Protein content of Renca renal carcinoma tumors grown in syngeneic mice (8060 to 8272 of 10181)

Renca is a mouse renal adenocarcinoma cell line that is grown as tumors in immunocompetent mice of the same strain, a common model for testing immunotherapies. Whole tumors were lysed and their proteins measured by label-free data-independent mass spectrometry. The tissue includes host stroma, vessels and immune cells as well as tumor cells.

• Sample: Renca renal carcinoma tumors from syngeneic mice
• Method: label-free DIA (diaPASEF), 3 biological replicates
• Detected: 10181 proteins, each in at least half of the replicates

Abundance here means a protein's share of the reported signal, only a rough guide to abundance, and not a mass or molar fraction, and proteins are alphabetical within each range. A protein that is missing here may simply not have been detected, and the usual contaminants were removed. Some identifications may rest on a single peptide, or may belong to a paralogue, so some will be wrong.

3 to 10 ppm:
• Ahdc1 [Q6PAL7]
• Ahr [P30561]
• Amd2/Amd1 [D3Z6H8]
• Ammecr1l [Q8JZZ6]
• Angpt2 [O35608]
• Ankrd13c [Q3UX43]
• Armc9 [Q9D2I5]
• Asxl2 [Q8BZ32]
• Atf6 [F6VAN0]
• Atp13a2 [Q9CTG6]
• C9orf72 [Q6DFW0]
• Caap1 [Q8VDY9]
• Cacna2d1 [O08532]
• Castor2 [Q8CAB8]
• Cd22 [P35329]
• Cenpx [Q8C4X1]
• Cercam [A3KGW5]
• Ctdsp2 [Q8BX07]
• Dhx34 [Q9DBV3]
• Ehhadh [Q9DBM2]
• Evpl [Q9D952]
• F3 [P20352]
• Fam135a [Q6NS59]
• Gna15 [P30678]
• Grtp1 [Q9D3N8]
• Haghl [Q9DB32]
• Hycc2 [Q8C729]
• Ift57 [Q8BXG3]
• Itpkc [Q7TS72]
• Jpt1 [P97825]
• Lacc1 [Q8BZT9]
• Layn [Q8C351]
• Marchf6 [Q6ZQ89]
• Mblac2 [Q8BL86]
• Mcoln3 [Q8R4F0]
• Mettl18 [Q9CZ09]
• Nfatc2ip [O09130]
• P3h3 [Q8CG70]
• Paat [Q9D2Q3]
• Podn [Q7TQ62]
• Prelid2 [Q0VBB0]
• Prpf40b [Q80W14]
• Pxylp1 [Q8BHA9]
• Q8R092 Protein C1orf43 homolog
• Ramac [Q9CQY2]
• Rbm7 [Q9CQT2]
• Rnf115 [Q9D0C1]
• Rpusd3 [Q14AI6]
• Secisbp2l [Q6A098]
• Sema4d [O09126]
• Serpina3g [Q5I2A0]
• Sgcd [P82347]
• Sgtb [Q8VD33]
• Slc5a6 [Q5U4D8]
• Slc7a8 [Q9QXW9]
• Smpd1 [Q04519]
• Snapc4 [Q8BP86]
• Syde1 [Q9DBZ9]
• Thumpd2 [Q9CZB3]
• Tma7 [Q8K003]
• Tnip2 [Q99JG7]
• Tuft1 [O08970]
• Usp13 [Q5BKP2]
• Wee1 [P47810]
• Zc3h12c [Q5DTV4]
• Zc3h8 [Q9JJ48]

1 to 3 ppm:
• Abca7 [Q91V24]
• Abcb1a [P21447]
• Abcb4 [P21440]
• Abcd2 [Q61285]
• Aff4 [Q9ESC8]
• Afmid [Q8K4H1]
• Akirin2 [B1AXD8]
• Atp2b2 [Q9R0K7]
• Bard1 [O70445]
• Bbs2 [Q9CWF6]
• Bcdin3d [Q91YP1]
• Bltp1 [A2AAE1]
• Blzf1 [Q8R2X8]
• Brwd3 [A2AHJ4]
• Btnl9 [Q8BJE2]
• Calcrl [Q9R1W5]
• Cdca5 [Q9CPY3]
• Cenpo [Q8K015]
• Cep128 [Q8BI22]
• Cep20 [Q9CZS3]
• Cep290 [Q6A078]
• Ces2c [Q91WG0]
• Cinp [Q9D0V8]
• Cobl [Q5NBX1]
• Col6a5 [A6H584]
• Ctla2a [P12399]
• Cyb561d1 [A2AE42]
• Dapk1 [Q80YE7]
• Dcaf11 [Q91VU6]
• Dhcr24 [Q8VCH6]
• Dnmt3c [P0DOY1]
• Dppa2 [Q9CWH0]
• Dvl1 [P51141]
• Efcab14 [Q8BGQ6]
• Extl1 [Q9JKV7]
• Fam221a [Q8C790]
• Fam83d [Q9D7I8]
• Fancl [Q9CR14]
• Fgl2 [P12804]
• Fkbp1b [Q9Z2I2]
• Flt1 [P35969]
• Fmc1 [Q9CR13]
• Fmo1 [P50285]
• Fsip2 [A2ARZ3]
• Gk5 [Q8BX05]
• Gpr171 [Q8BG55]
• Gpsm2 [Q8VDU0]
• Grap2 [O89100]
• Gstm4 [Q8R5I6]
• Gtse1 [Q8R080]
• Hdac5 [Q9Z2V6]
• Hdac7 [Q8C2B3]
• Hhipl1 [Q14DK5]
• Ifnar1 [P33896]
• Igf1 [P05017]
• Igkv9-120 [P01639]
• Ing1 [Q9QXV3]
• Insig2 [Q91WG1]
• Jmjd7 [P0C872]
• Kctd20 [Q8CDD8]
• Kiaa1549 [Q68FD9]
• Klf12 [O35738]
• Klf4 [Q60793]
• Klhdc7a [A2APT9]
• Kmt2a [P55200]
• Kynu [Q9CXF0]
• Lats1 [Q8BYR2]
• Lcmt2 [Q8BYR1]
• Lpar6 [Q8BMC0]
• Lrig2 [Q52KR2]
• Map7d3 [A2AEY4]
• Med26 [Q7TN02]
• Mgmt [P26187]
• Mllt10 [O54826]
• Mnt [O08789]
• Mtf1 [Q07243]
• Ndufaf6 [A2AIL4]
• Neil1 [Q8K4Q6]
• Nfil3 [O08750]
• Nr2f2 [P43135]
• Ogfod2 [Q9CQ04]
• P01636 Ig kappa chain V-V region MOPC 149
• Paip2b [Q91W45]
• Paxip1 [Q6NZQ4]
• Per1 [O35973]
• Pik3ap1 [Q9EQ32]
• Pkp4 [Q68FH0]
• Pnisr [A2AJT4]
• Poc1a [Q8JZX3]
• Ppl [Q9R269]
• Ppp2r3c [Q9JK24]
• Ptcd1 [Q8C2E4]
• Ptpn3 [A2ALK8]
• Q8C708 Transmembrane protein C16orf54 homolog
• Q91WD4 UPF0415 protein C7orf25 homolog
• Q9CQ90 Uncharacterized protein C9orf85 homolog
• Q9CWB7 Glutaredoxin-like protein C5orf63 homolog
• Rad51b [O35719]
• Rasal3 [Q8C2K5]
• Rbm20 [Q3UQS8]
• Rbpms2 [Q8VC52]
• Rex1bd [Q9CYZ6]
• Ripor2 [Q80U16]
• Rnd3 [P61588]
• Rnf146 [Q9CZW6]
• Rnf216 [P58283]
• Rpap2 [Q8VC34]
• Rtn2 [O70622]
• Rxylt1 [Q8VDX6]
• S1pr1 [O08530]
• Sdc4 [O35988]
• Sesn3 [Q9CYP7]
• Sgcb [P82349]
• Shfl [Q8CAK3]
• Siah1a [P61092]
• Ska3 [Q8C263]
• Slamf9 [Q9D780]
• Slc25a29 [Q8BL03]
• Slc41a2 [Q8BYR8]
• Slc52a2 [Q9D8F3]
• Snapc1 [Q8K0S9]
• Sorcs2 [Q9EPR5]
• Sparcl1 [P70663]
• Spata2 [Q8K004]
• Spty2d1 [Q68FG3]
• Stap2 [Q8R0L1]
• Synm [Q70IV5]
• Tbc1d31 [Q6NXY1]
• Tfpi [O54819]
• Thbs4 [Q9Z1T2]
• Tmem219 [Q9D123]
• Trmt44 [Q9D2Q2]
• Tsr3 [Q5HZH2]
• Ttyh2 [Q3TH73]
• Twnk [Q8CIW5]
• Tyr [P11344]
• Ubxn8 [Q9QZ49]
• Wipf2 [Q6PEV3]
• Wwc1 [Q5SXA9]
• Xlr [P05531]
• Zbed3 [Q9D0L1]
• Zc3hav1l [Q8BFR1]
• Znf131 [Q8K3J5]
• Znf250 [Q7TNU6]
• Znf281 [Q99LI5]
• Znf652 [Q5DU09]
• Znf8 [Q8BGV5]